Coproporphyrinogen III oxidase (cgoX) in Staphylococcus aureus

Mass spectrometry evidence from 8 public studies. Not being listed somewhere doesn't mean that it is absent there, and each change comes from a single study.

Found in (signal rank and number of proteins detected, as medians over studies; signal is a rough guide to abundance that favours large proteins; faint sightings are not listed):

- cultured cells: #440 of 1500 (7 studies, 380 to 540)

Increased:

- Staphylococcus aureus USA300 JE2 strains grown in Mueller-Hinton broth; monensin-resistant mutant 1 vs susceptible parent strain: 1.3x (n=2)
- Staphylococcus aureus USA300 JE2 strains grown in Mueller-Hinton broth; monensin-resistant mutant 2 vs susceptible parent strain: 1.4x (n=2)